# Protein composition of miso (fermented soybean and rice paste) (1 to 388 of 1166)

Miso is made by fermenting soybeans with koji, which is rice or another grain overgrown by the mould Aspergillus oryzae, together with salt-tolerant yeasts such as Zygosaccharomyces rouxii. The whole paste was digested, and its proteins were matched to soybean, rice and microbial proteomes.

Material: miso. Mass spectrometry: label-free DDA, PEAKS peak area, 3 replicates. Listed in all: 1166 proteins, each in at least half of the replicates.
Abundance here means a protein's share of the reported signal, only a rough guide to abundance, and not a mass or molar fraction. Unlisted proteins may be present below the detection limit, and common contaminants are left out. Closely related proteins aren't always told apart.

GY1 (Glycinin G1): 230000 ppm; GY2 (Glycinin G2): 94000 ppm; CG-2 (Beta-conglycinin alpha subunit 2): 86000 ppm; GY4 (Glycinin G4): 83000 ppm; Ti-a (Kunitz trypsin inhibitor): 50000 ppm; OsI_03835 (Cupin type-1 domain-containing protein) from Oryza sativa: 40000 ppm; LOX1.3 (Seed linoleate 9S-lipoxygenase-3): 38000 ppm; CG-1 (Beta-conglycinin alpha' subunit): 30000 ppm; CG-4 (Beta-conglycinin beta subunit 2): 23000 ppm.
BG (Basic 7S globulin): 22000 ppm; GY5 (Glycinin G5): 22000 ppm; LOX2 (Lipoxygenase): 21000 ppm; Q8RVH5 (Basic 7S globulin 2): 17000 ppm; LE1 (Lectin): 17000 ppm; D-II (Bowman-Birk serine protease inhibitors family domain-containing protein): 16000 ppm; GLYMA_13G035200 (Alcohol dehydrogenase 1): 13000 ppm; P34 (34 kDa maturing seed protein): 12000 ppm; SBP (Sucrose-binding protein): 9400 ppm.
LOX1.1 (Seed linoleate 13S-lipoxygenase-1): 9000 ppm; GY3 (Glycinin G3): 9000 ppm; OsI_12139 (Cupin type-1 domain-containing protein) from Oryza sativa: 8600 ppm; GLYMA_09G158600 (Bowman-Birk serine protease inhibitors family domain-containing protein): 8100 ppm; OsI_06679 (Cupin type-1 domain-containing protein) from Oryza sativa: 5500 ppm; GLYMA_10G155300 (Uncharacterized protein): 5500 ppm; LOC100809384 (Uncharacterized protein): 5000 ppm; GLYMA_14G117700 (Bowman-Birk serine protease inhibitors family domain-containing protein): 4700 ppm; GluB1-A (Glutelin type-B 1) from Oryza sativa: 4600 ppm.
P19594 (2S seed storage albumin protein): 4200 ppm; OAory_01063780 (glucan 1 4-alpha-glucosidase) from Aspergillus oryzae: 3900 ppm; PM31 (Seed maturation protein PM31): 3900 ppm; GLYMA_02G145700 (Cupin type-1 domain-containing protein): 3600 ppm; KTI1 (Uncharacterized protein): 3500 ppm; LOC547931 (Beta-amylase): 3300 ppm; OAory_01097160 (Alpha-amylase) from Aspergillus oryzae: 3000 ppm; OsI_20488 (Bifunctional inhibitor/plant lipid transfer protein/seed storage helical domain-containing protein) from Oryza sativa: 2800 ppm; LOC100797606 (Formate dehydrogenase mitochondrial): 2500 ppm.
LOC100783902 (Glyceraldehyde-3-phosphate dehydrogenase): 2400 ppm; LOC100798239 (Uncharacterized protein): 2200 ppm; GLYMA_11G153800 (Annexin): 2100 ppm; GLYMA_07G034800 (Lipoxygenase): 2100 ppm; LOC100306228 (Knottin scorpion toxin-like domain-containing protein): 1900 ppm; GLYMA_12G071600 (Cupin type-1 domain-containing protein): 1600 ppm; GLYMA_02G222400 (Fructose-bisphosphate aldolase): 1600 ppm; OAory_01068240 (Aspergillopepsin-1) from Aspergillus oryzae: 1600 ppm; OsI_07091 (Cupin type-1 domain-containing protein) from Oryza sativa: 1500 ppm.
OsI_06564 (Cupin type-1 domain-containing protein) from Oryza sativa: 1500 ppm; GLYMA_09G192800 (Glutaredoxin-dependent peroxiredoxin): 1400 ppm; LOC547892 (Napin-type 2S albumin 1): 1400 ppm; LOC100306653 (Uncharacterized protein): 1400 ppm; LOC100305847 (Uncharacterized protein): 1300 ppm; PM22 (Seed maturation protein PM22): 1200 ppm; GLUB2 (Glutelin type-B 2) from Oryza sativa: 1200 ppm; OsI_10237 (Elongation factor 1-alpha) from Oryza sativa: 1100 ppm; OsI_25370 (Bifunctional inhibitor/plant lipid transfer protein/seed storage helical domain-containing protein) from Oryza sativa: 1100 ppm.
GLYMA_11G252800 (DUF1264 domain-containing protein): 990 ppm; OsI_06516 (Cupin type-1 domain-containing protein) from Oryza sativa: 950 ppm; LOC100801918 (Alcohol dehydrogenase): 880 ppm; OsI_25375 (Bifunctional inhibitor/plant lipid transfer protein/seed storage helical domain-containing protein) from Oryza sativa: 850 ppm; LOC100804300 (UspA domain-containing protein): 730 ppm; EU4 (Urease): 720 ppm; LOC100788357 (Tr-type G domain-containing protein): 700 ppm; GLYMA_10G246500 (Cupin type-1 domain-containing protein): 630 ppm; IFR2 (Isoflavone reductase homolog 2): 630 ppm.
GLYMA_10G189900 (EF-hand domain-containing protein): 620 ppm; GLYMA_07G115900 (Nucleoside diphosphate kinase): 610 ppm; OsI_24520 (1 4-alpha-glucan branching enzyme) from Oryza sativa: 570 ppm; LOC100815550 (Lipoxygenase): 540 ppm; LOC100527731 (Bet v I/Major latex protein domain-containing protein): 520 ppm; OsI_25372 (Bifunctional inhibitor/plant lipid transfer protein/seed storage helical domain-containing protein) from Oryza sativa: 500 ppm; RBCS1 (Ribulose bisphosphate carboxylase small subunit chloroplastic): 480 ppm; LOC100527838 (Large ribosomal subunit protein uL2 C-terminal domain-containing protein): 440 ppm; WAXY (Granule-bound starch synthase 1, chloroplastic/amyloplastic) from Oryza sativa: 440 ppm.
LOC100797948 (ATP synthase subunit beta): 440 ppm; TENA_E (Probable bifunctional TENA-E protein): 430 ppm; LOC100782924 (Glyceraldehyde-3-phosphate dehydrogenase): 430 ppm; OsI_25366 (Bifunctional inhibitor/plant lipid transfer protein/seed storage helical domain-containing protein) from Oryza sativa: 430 ppm; GLYMA_09G004300 (Lactoylglutathione lyase): 420 ppm; LOC100798680 (Cell division cycle protein 48 homolog): 420 ppm; GLYMA_02G005500 (Malate dehydrogenase): 410 ppm; OsI_11462 (Cupin type-1 domain-containing protein) from Oryza sativa: 410 ppm; CYP2 (Peptidyl-prolyl cis-trans isomerase 2): 400 ppm.
GLYMA_13G291800 (Seed biotin-containing protein SBP65): 400 ppm; PARP3 (Protein ADP-ribosyltransferase PARP3): 380 ppm; LOC100811084 (phosphopyruvate hydratase): 380 ppm; Gm (Protein disulfide-isomerase): 380 ppm; OAory_01041650 (Neutral protease 2) from Aspergillus oryzae: 380 ppm; LOC100778205 (Uncharacterized protein): 380 ppm; RAG1 (Seed allergenic protein RAG1) from Oryza sativa: 360 ppm; LOC100796009 (Formate dehydrogenase mitochondrial): 360 ppm; LOC100800747 (40S ribosomal protein S3): 350 ppm.
ZYRO0G12012g (Glyceraldehyde-3-phosphate dehydrogenase) from Zygosaccharomyces rouxii: 350 ppm; OAory_01032720 (Protein arginine N-methyltransferase) from Aspergillus oryzae: 350 ppm; GLYMA_19G114500 (5-methyltetrahydropteroyltriglutamate--homocysteine S-methyltransferase): 340 ppm; LOC100814740 (Beta-glucosidase): 330 ppm; LOC100305594 (UspA domain-containing protein): 330 ppm; LOC100805318 (Small ribosomal subunit protein uS2): 330 ppm; GLYMA_20G147600 (SMP domain-containing protein): 320 ppm; LOC100809281 (SMP domain-containing protein): 320 ppm; LOC100800510 (EF-hand domain-containing protein): 320 ppm.
Os05g0329400 (Os05g0329400 protein) from Oryza sativa: 320 ppm; ZYRO0E04070g (Phosphoglycerate kinase) from Zygosaccharomyces rouxii: 310 ppm; LOC100790356 (Heat shock 70 kDa protein): 310 ppm; rbcL (Ribulose bisphosphate carboxylase large chain): 300 ppm; LOC100806844 (formate--tetrahydrofolate ligase): 300 ppm; Cyp1 (Peptidyl-prolyl cis-trans isomerase 1): 290 ppm; LOC100805754 (Gamma-interferon-inducible lysosomal thiol reductase): 280 ppm; Os02g0202400 (Os02g0202400 protein) from Oryza sativa: 270 ppm; LOC100783652 (methenyltetrahydrofolate cyclohydrolase): 270 ppm.
LOC100776330 (Elongation factor 1-alpha): 270 ppm; GLYMA_20G168100 (60S ribosomal protein L3): 260 ppm; GLYMA_13G194400 (Albumin I chain a domain-containing protein): 260 ppm; LOC100813286 (Methanethiol oxidase): 260 ppm; LOC100820616 (Peroxiredoxin): 250 ppm; ZYRO0C11814g (phosphopyruvate hydratase) from Zygosaccharomyces rouxii: 250 ppm; LOC100306570 (Glutathione peroxidase): 250 ppm; GLYMA_03G241400 (Uncharacterized protein): 250 ppm; LOC100790112 (UTP--glucose-1-phosphate uridylyltransferase): 240 ppm.
Os05g0328800 (Os05g0328800 protein) from Oryza sativa: 240 ppm; GLYMA_06G283900 (Seed biotin-containing protein SBP65): 230 ppm; LOC100780895 (Cupin type-1 domain-containing protein): 230 ppm; RPS13 (Small ribosomal subunit protein uS15): 220 ppm; Os12g0269200 (Prolamin PPROL 17D) from Oryza sativa: 210 ppm; LOC100816880 (Lipoxygenase): 200 ppm; LOC100500307 (Uncharacterized protein): 190 ppm; EF1BGAMMA3 (EF1Bgamma class glutathione S-transferase): 180 ppm; GLYMA_08G165400 (Phosphoglycerate kinase): 180 ppm.
LOC100306120 (Large ribosomal subunit protein eL14 domain-containing protein): 180 ppm; LOC100785689 (CBS domain-containing protein): 180 ppm; ANNEXIN (Annexin): 180 ppm; LOC100780166 (phosphoglucomutase (alpha-D-glucose-1 6-bisphosphate-dependent)): 170 ppm; LOC100818233 (Osmotin-like protein): 170 ppm; P50346 (Large ribosomal subunit protein uL10): 160 ppm; LOC100779947 (5-methyltetrahydropteroyltriglutamate--homocysteine S-methyltransferase): 160 ppm; GLYMA_07G007100 (Lipoxygenase): 160 ppm; GLYMA_17G254200 (Thioredoxin domain-containing protein): 160 ppm.
GLYMA_03G168700 (S-(hydroxymethyl)glutathione dehydrogenase): 160 ppm; Os06g0159725 (Os06g0159725 protein) from Oryza sativa: 150 ppm; GLYMA_18G157800 (Uncharacterized protein): 150 ppm; OsI_18168 (Uncharacterized protein) from Oryza sativa: 150 ppm; OsI_25378 (Bifunctional inhibitor/plant lipid transfer protein/seed storage helical domain-containing protein) from Oryza sativa: 150 ppm; AAT (Aspartate aminotransferase): 150 ppm; DHAR1 (DHAR class glutathione S-transferase): 150 ppm; LOC100814192 (Carbohydrate kinase PfkB domain-containing protein): 150 ppm; LOC100799921 (Ketol-acid reductoisomerase): 150 ppm.
LOC100805016 (Uncharacterized protein): 150 ppm; GLYMA_10G247500 (SMP domain-containing protein): 150 ppm; tppA (Peptidase S8 and S53 subtilisin kexin sedolisin) from Aspergillus oryzae: 150 ppm; LOC100794235 (Methanethiol oxidase): 150 ppm; GASA26 (Snakin-2): 140 ppm; ATPA (ATP synthase subunit alpha, mitochondrial): 140 ppm; LOC100790098 (Uncharacterized protein): 140 ppm; LOC100815571 (Uncharacterized protein): 140 ppm; GLYMA_04G195100 (Translation elongation factor EF1B beta/delta subunit guanine nucleotide exchange domain-containing protein): 140 ppm.
OsI_03830 (Cupin type-1 domain-containing protein) from Oryza sativa: 140 ppm; LOC100779969 (SHSP domain-containing protein): 130 ppm; GLYMA_15G102600 (30S ribosomal protein S8 chloroplastic): 130 ppm; LOC100808230 (Cytosol aminopeptidase domain-containing protein): 130 ppm; ALDH2B5 (Aldehyde dehydrogenase domain-containing protein): 130 ppm; LOC100793768 (Enoyl reductase (ER) domain-containing protein): 130 ppm; GLYMA_02G047800 (40S ribosomal protein S4): 130 ppm; GLYMA_13G336200 (Triosephosphate isomerase): 130 ppm; LOC100527742 (Trypsin inhibitor 26 kDa isoform): 120 ppm.
SBE3 (1 4-alpha-glucan branching enzyme) from Oryza sativa: 120 ppm; OAory_01086880 (Peptidase S53 propeptide) from Aspergillus oryzae: 120 ppm; LOC100779764 (Large ribosomal subunit protein uL4 C-terminal domain-containing protein): 120 ppm; LOC100499912 (Small ribosomal subunit protein uS10 domain-containing protein): 120 ppm; GSTU18 (glutathione transferase): 120 ppm; CHI1A (Chalcone--flavanone isomerase 1A): 120 ppm; LOC100787686 (Cytosol aminopeptidase domain-containing protein): 120 ppm; OsI_14800 (Pullulanase) from Oryza sativa: 120 ppm; GLYMA_11G015100 (11-beta-hydroxysteroid dehydrogenase-like 5): 120 ppm.
LOC100813605 (GTP-binding nuclear protein): 120 ppm; GLYMA_02G302500 (Histidine kinase/HSP90-like ATPase domain-containing protein): 120 ppm; PROLM25 (13 kDa prolamin C) from Oryza sativa: 110 ppm; LOC100817746 (Large ribosomal subunit protein uL18 C-terminal eukaryotes domain-containing protein): 110 ppm; LOC100812117 (40S ribosomal protein S16): 110 ppm; Q42806 (Pyruvate kinase, cytosolic isozyme): 110 ppm; LOC100806646 (Alpha-1 4 glucan phosphorylase): 110 ppm; LOC100817464 (thioredoxin-dependent peroxiredoxin): 110 ppm; LOC100527532 (Fructose-bisphosphate aldolase): 110 ppm.
PPDK1 (Pyruvate, phosphate dikinase 1, chloroplastic) from Oryza sativa: 110 ppm; EU3 (CobW/HypB/UreG nucleotide-binding domain-containing protein): 110 ppm; LOC100795933 (Phosphoglycerate kinase): 110 ppm; GSTL5 (In2-1 protein): 110 ppm; LOC100803483 (UDP-glucose 4-epimerase): 110 ppm; LOC100499632 (Eukaryotic translation initiation factor 5A): 100 ppm; LOC100779904 (Histone H4): 100 ppm; LOC100797704 (Actin): 100 ppm; GLYMA_04G226900 (Large ribosomal subunit protein uL6 alpha-beta domain-containing protein): 100 ppm.
LOC100306699 (60S ribosomal protein L23): 99 ppm; LOC100785758 (Ubiquitin-like domain-containing protein): 99 ppm; KTI-2 (Kunitz trypsin protease inhibitor): 99 ppm; GASA27 (Snakin-1): 98 ppm; GLYMA_09G231200 (BAG domain-containing protein): 98 ppm; LOC100784639 (Guanosine nucleotide diphosphate dissociation inhibitor): 98 ppm; LOC100793371 (Sucrose synthase): 97 ppm; GLYMA_08G346600 (Uncharacterized protein): 96 ppm; P93164 (Gamma-glutamyl hydrolase): 96 ppm.
OAory_01073650 (PLC-C) from Aspergillus oryzae: 95 ppm; LOC100499862 (40S ribosomal protein S26): 94 ppm; LOC100780731 (Uncharacterized protein): 93 ppm; GLYMA_13G365800 (CBS domain-containing protein): 93 ppm; GLYMA_13G189500 (Cysteine proteinase inhibitor): 92 ppm; LOC100793908 (Enoyl reductase (ER) domain-containing protein): 92 ppm; LOC100809553 (pyruvate decarboxylase): 92 ppm; GLYMA_08G211700 (Phospholipase D): 91 ppm; ZYRO0D04686g (Pyruvate kinase) from Zygosaccharomyces rouxii: 91 ppm.
OsI_35452 (Protein disulfide-isomerase) from Oryza sativa: 90 ppm; LOC100789702 (Histone H2B): 89 ppm; LOC100813501 (Obg-like ATPase 1): 89 ppm; LOC100799288 (Uncharacterized protein): 88 ppm; PROLM20 (Prolamin PPROL 14P) from Oryza sativa: 88 ppm; LOC100785671 (26S proteasome non-ATPase regulatory subunit 5): 88 ppm; LOC100776634 (oligopeptidase A): 87 ppm; LOC100800668 (Enoyl reductase (ER) domain-containing protein): 87 ppm; P29531 (P24 oleosin isoform B): 85 ppm.
GLYMA_15G038100 (Triose-phosphate isomerase): 85 ppm; LOC100500046 (60S ribosomal protein L21): 84 ppm; LOC100819739 (CCT-theta): 84 ppm; GLYMA_16G169800 (Uncharacterized protein): 84 ppm; GLYMA_05G211100 (Plectin/eS10 N-terminal domain-containing protein): 82 ppm; LOC100811654 (60S ribosomal protein L12): 82 ppm; LOC100813415 (Cupin type-1 domain-containing protein): 81 ppm; OAory_01078760 (Carboxypeptidase) from Aspergillus oryzae: 80 ppm; LOC100794481 (Ribonuclease): 80 ppm.
LOC100804483 (Vacuolar proton pump subunit B): 79 ppm; GLYMA_19G232100 (Large ribosomal subunit protein uL15/eL18 domain-containing protein): 78 ppm; GLYMA_06G078700 (Oleosin): 78 ppm; LOC100500475 (SHSP domain-containing protein): 77 ppm; GLYMA_16G106300 (60S ribosomal protein L13): 77 ppm; OsI_13605 (Alpha-1 4 glucan phosphorylase) from Oryza sativa: 76 ppm; ZYRO0C16764g (Elongation factor 1-alpha) from Zygosaccharomyces rouxii: 76 ppm; NDKR (Nucleoside diphosphate kinase 1) from Oryza sativa: 76 ppm; P29530 (P24 oleosin isoform A): 76 ppm.
ALDH11A2 (Aldehyde dehydrogenase domain-containing protein): 75 ppm; OsI_28901 (Glucose-1-phosphate adenylyltransferase) from Oryza sativa: 75 ppm; LOC100499665 (40S ribosomal protein S14): 75 ppm; LOC100788717 (Sucrose synthase): 75 ppm; ifs1 (Isoflavone synthase): 74 ppm; LOC100796543 (RRM domain-containing protein): 74 ppm; LOC100306174 (60S ribosomal protein L18a): 74 ppm; GLYMA_10G067500 (FAD/NAD(P)-binding domain-containing protein): 73 ppm; ZYRO0C10824g (Phosphoglycerate mutase) from Zygosaccharomyces rouxii: 73 ppm.
DSSE-S1 (Alkaline protease 1) from Aspergillus oryzae: 72 ppm; GLYMA_18G299700 (isocitrate lyase): 72 ppm; LOC100817323 (T-complex protein 1 subunit epsilon): 72 ppm; LOC100527036 (40S ribosomal protein S17): 72 ppm; GLYMA_05G061400 (Ribosomal protein L15): 69 ppm; LOC100777232 (Translocon-associated protein subunit alpha): 69 ppm; LOC100809773 (Heat shock 70 kDa protein 8): 68 ppm; Os03g0663800 (63 kDa globulin-like protein) from Oryza sativa: 68 ppm; LOC100499625 (Aconitate hydratase): 68 ppm.
GLYMA_10G246400 (Cupin type-1 domain-containing protein): 68 ppm; GLYMA_13G073200 (Translation elongation factor EF1B beta/delta subunit guanine nucleotide exchange domain-containing protein): 67 ppm; LOC100809943 (T-complex protein 1 subunit zeta): 66 ppm; LOC100820062 (Annexin): 66 ppm; LOC100811437 (Aminopeptidase): 65 ppm; GLYMA_07G002300 (V-type proton ATPase catalytic subunit A): 65 ppm; LOC100786888 (T-complex protein 1 subunit delta): 64 ppm; LOC100499852 (40S ribosomal protein S24): 63 ppm; LOC100779787 (AAA+ ATPase domain-containing protein): 62 ppm.
LOC100803464 (LanC-like protein GCL2): 62 ppm; LOC100809668 (Enoyl reductase (ER) domain-containing protein): 62 ppm; Os08g0545200 (Os08g0545200 protein) from Oryza sativa: 61 ppm; OsI_09847 (Knottin scorpion toxin-like domain-containing protein) from Oryza sativa: 60 ppm; LOC100810363 (S5 DRBM domain-containing protein): 60 ppm; GLYMA_20G167600 (40S ribosomal protein S18): 60 ppm; LOC100797805 (CCT-beta): 59 ppm; GLYMA_09G070300 (aldehyde dehydrogenase (NAD(+))): 59 ppm; GLYMA_20G164700 (GH18 domain-containing protein): 59 ppm.
Mdh1 (Malate dehydrogenase): 58 ppm; GLYMA_08G341900 (Uncharacterized protein): 58 ppm; Os07g0206500 (Os07g0206500 protein) from Oryza sativa: 58 ppm; LOC100807226 (DJ-1/PfpI domain-containing protein): 58 ppm; LOC100499810 (40S ribosomal protein S25): 57 ppm; LOC100817922 (Glutamine synthetase): 57 ppm; Ep (Peroxidase): 57 ppm; TCTP (Translationally-controlled tumor protein homolog): 56 ppm; GLYMA_06G078500 (Proteasome subunit beta): 56 ppm.
OsI_03821 (Aspartate aminotransferase) from Oryza sativa: 56 ppm; AGPase (glucose-1-phosphate adenylyltransferase) from Oryza sativa: 55 ppm; LOC100816075 (transaldolase): 55 ppm; LOC100777928 (Uncharacterized protein): 55 ppm; ZYRO0E06556g (Fructose-bisphosphate aldolase) from Zygosaccharomyces rouxii: 54 ppm; LOC100819819 (AAA+ ATPase domain-containing protein): 54 ppm; Os07g0220000 (Os07g0220000 protein) from Oryza sativa: 54 ppm; GLYMA_15G042100 (Cupin type-1 domain-containing protein): 53 ppm; GLYMA_12G078100 (RuBisCO large subunit-binding protein subunit alpha chloroplastic): 53 ppm.
LOC100816855 (Translation elongation factor EF1B beta/delta subunit guanine nucleotide exchange domain-containing protein): 53 ppm; LOC100808747 (Small ribosomal subunit protein eS1): 53 ppm; GLYMA_19G217700 (Stachyose synthase): 53 ppm; GLYMA_08G108900 (Serine hydroxymethyltransferase): 52 ppm; LOC100500200 (Enoyl reductase (ER) domain-containing protein): 52 ppm; GLYMA_16G073600 (Enoyl reductase (ER) domain-containing protein): 52 ppm; OsI_39180 (5-methyltetrahydropteroyltriglutamate--homocysteine S-methyltransferase) from Oryza sativa: 51 ppm; LOC100806500 (NADP-dependent oxidoreductase domain-containing protein): 51 ppm; GLYMA_03G205800 (40S ribosomal protein S28): 50 ppm.
OAory_01037410 (Peptidase S53 propeptide) from Aspergillus oryzae: 50 ppm; GLYMA_06G005100 (Peptidyl-prolyl cis-trans isomerase): 50 ppm; LOC100812783 (AAA+ ATPase domain-containing protein): 50 ppm; LOC100805255 (T-complex protein 1 subunit alpha): 50 ppm; OsI_15765 (Uncharacterized protein) from Oryza sativa: 50 ppm; HSP90-1 (HSP90-1): 50 ppm; LOC100127411 (Profilin): 49 ppm; LOC100808731 (Proteasome subunit alpha type): 49 ppm; OsI_25377 (Bifunctional inhibitor/plant lipid transfer protein/seed storage helical domain-containing protein) from Oryza sativa: 48 ppm.
OAory_01050500 (40S ribosomal protein S3) from Aspergillus oryzae: 48 ppm; GLYMA_02G019600 (Uncharacterized protein): 48 ppm; LOC100816200 (TATA-binding protein interacting (TIP20) domain-containing protein): 48 ppm; GLYMA_19G177200 (GST N-terminal domain-containing protein): 47 ppm; OAory_01010660 (Uncharacterized protein) from Aspergillus oryzae: 46 ppm; LOC100778196 (Ig-like domain-containing protein): 45 ppm; OsI_05577 (Uncharacterized protein) from Oryza sativa: 45 ppm; LOC100801466 (Pyruvate kinase): 44 ppm; GLYMA_08G189600 (Lipoxygenase): 44 ppm.
LOC100527191 (CBS domain-containing protein): 43 ppm; LOC100795029 (allantoinase): 43 ppm; LOC100777674 (RuBisCO large subunit-binding protein subunit beta chloroplastic): 43 ppm; GLYMA_05G058100 (L-lactate dehydrogenase): 43 ppm; ADF1 (Actin depolymerizing factor 1): 42 ppm; LOC100810476 (glycine--tRNA ligase): 42 ppm; LOC100499931 (60S ribosomal protein L34): 42 ppm; OAory_01109480 (FAD linked oxidase domain-containing protein) from Aspergillus oryzae: 41 ppm; OsI_34670 (Nucleoside diphosphate kinase) from Oryza sativa: 40 ppm.
LOC100499863 (60S ribosomal protein L11): 40 ppm; OAory_01050270 (ADP/ATP translocase) from Aspergillus oryzae: 40 ppm; LOC100811514 (Aspartate aminotransferase): 40 ppm; LOC100779791 (T-complex protein 1 subunit eta): 39 ppm; LOC100788486 (AAA+ ATPase domain-containing protein): 39 ppm; GLYMA_20G196600 (Oleosin): 39 ppm; LOC100779976 (Histidine kinase/HSP90-like ATPase domain-containing protein): 39 ppm; OsI_07948 (Glyceraldehyde-3-phosphate dehydrogenase) from Oryza sativa: 39 ppm; GLYMA_13G177800 (40S ribosomal protein S6): 39 ppm.
LOC100791278 (NAD(P)-binding domain-containing protein): 39 ppm; LOC100820387 (Proteasome subunit alpha type): 38 ppm; LOC100789914 (PPM-type phosphatase domain-containing protein): 38 ppm; LOC100500093 (40S ribosomal protein S12): 38 ppm; LOC100802266 (AMP-dependent synthetase/ligase domain-containing protein): 38 ppm; LOC100792921 (Proteasome subunit alpha type): 38 ppm; GLYMA_12G001600 (DUF4149 domain-containing protein): 38 ppm; ZYRO0B05940g (alcohol dehydrogenase) from Zygosaccharomyces rouxii: 38 ppm; LOC100499946 (Uncharacterized protein): 37 ppm.
OsI_33417 (alanine transaminase) from Oryza sativa: 37 ppm; LOC100527190 (Ribosomal protein L13a): 37 ppm; LOC100818509 (UDP-glucose 4-epimerase): 37 ppm; GLYMA_04G099900 (14-3-3 domain-containing protein): 37 ppm; OsI_05635 (Peptidyl-prolyl cis-trans isomerase) from Oryza sativa: 36 ppm; PAA1 (Proteasome subunit alpha type): 36 ppm; LOC100527385 (60S acidic ribosomal protein P3): 36 ppm; LOC100781537 (RanBD1 domain-containing protein): 36 ppm; LOC100786978 (oxoglutarate dehydrogenase (succinyl-transferring)): 36 ppm.
LOC100787656 (ATP synthase 24 kDa subunit mitochondrial): 36 ppm; GLYMA_10G224200 (40S ribosomal protein S18): 36 ppm; LOC100798577 (Knottin scorpion toxin-like domain-containing protein): 35 ppm; LOC100783307 (Glutaredoxin-dependent peroxiredoxin): 34 ppm; LOC100797867 (Amidohydrolase-related domain-containing protein): 34 ppm; LOC100780845 (PCI domain-containing protein): 34 ppm; LOC100499850 (60S ribosomal protein L37a): 34 ppm; LOC100784561 (Peptidase A1 domain-containing protein): 34 ppm; GLYMA_15G147700 (40S ribosomal protein S21): 34 ppm.
OAory_01071410 (Elongation factor 1-alpha) from Aspergillus oryzae: 34 ppm; LOC100784139 (NADP-dependent oxidoreductase domain-containing protein): 34 ppm; LOC100306064 (40S ribosomal protein S23): 33 ppm; LOC100799676 (Uncharacterized protein): 33 ppm; LOC100795745 (ATP citrate synthase): 33 ppm; UGP (UTP--glucose-1-phosphate uridylyltransferase) from Oryza sativa: 33 ppm; LOC100790371 (Pyruvate kinase): 33 ppm; DRR1 (Dirigent protein): 33 ppm; SUS2 (Sucrose synthase 2) from Oryza sativa: 32 ppm.
LOC100814379 (PCI domain-containing protein): 32 ppm; ZYRO0B03476g (ZYRO0B03476p) from Zygosaccharomyces rouxii: 32 ppm; LOC100790605 (asparagine--tRNA ligase): 32 ppm; LOC100798835 (AAA+ ATPase domain-containing protein): 32 ppm; LOC100789879 (Acetohydroxy-acid reductoisomerase): 32 ppm; LOC100305517 (Glutaredoxin domain-containing protein): 31 ppm; GLYMA_20G146300 (Cupin type-1 domain-containing protein): 31 ppm; GLYMA_14G176900 (14-3-3 domain-containing protein): 31 ppm; LOC100775182 (Enoyl reductase (ER) domain-containing protein): 31 ppm.
LOC547725 (Branched-chain-amino-acid aminotransferase-like protein 1): 31 ppm; LOC100777472 (Uncharacterized protein): 31 ppm; LOC100796147 (Proteasome subunit alpha type): 31 ppm; LOC100808580 (Ribosomal protein): 31 ppm; LOC100808861 (DUF4149 domain-containing protein): 31 ppm; GLYMA_09G185500 (Dehydrin): 31 ppm; LOC100796669 (S-formylglutathione hydrolase): 31 ppm; DHAR3 (DHAR class glutathione S-transferase): 30 ppm; LOC100818028 (transketolase): 30 ppm.
GLYMA_04G222400 (Chalcone-flavonone isomerase family protein): 30 ppm.

Soybean glycinins and beta-conglycinins lead the list, followed by Kunitz and Bowman-Birk protease inhibitors and lipoxygenases. Rice cupin-domain globulins and glutelin come from the koji grain. Secreted koji enzymes such as glucoamylase, alpha-amylase and aspergillopepsin are the most prominent microbial proteins.